TBC1D23 – Uncharacterized protein, Cavia porcellus

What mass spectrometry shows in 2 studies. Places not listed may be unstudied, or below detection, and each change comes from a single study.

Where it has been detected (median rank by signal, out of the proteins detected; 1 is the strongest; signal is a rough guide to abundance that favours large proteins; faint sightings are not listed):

- sclera [no. 3100 of 6100 (1 study)]
- choroid [no. 3800 of 6700 (1 study)]
- retina [no. 3900 of 6600 (1 study)]

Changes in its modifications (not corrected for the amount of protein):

- S466 phosphorylation (XP_003469290.2): aortic constriction plus isoproterenol heart failure vs sham control — left ventricle free wall of guinea pig hearts — 2.8-fold higher (n=4)
- S466 phosphorylation (XP_003469290.2): SB p38 inhibitor treatment vs no inhibitor, both in aortic constriction plus isoproterenol heart failure — left ventricle free wall of guinea pig hearts — 2.1-fold lower (n=4)